== MGAL_10B030257 (Phosphoglycerate kinase) in Mytilus galloprovincialis [A0A8B6G107] ==

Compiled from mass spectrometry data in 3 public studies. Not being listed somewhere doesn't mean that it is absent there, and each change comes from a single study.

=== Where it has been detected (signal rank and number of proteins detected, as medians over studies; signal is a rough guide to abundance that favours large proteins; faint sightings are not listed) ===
• hemocytes	rank 540 of 1100 (1 study)
• gill	rank 1100 of 3600 (1 study)
• oocytes	rank 1800 of 2700 (1 study)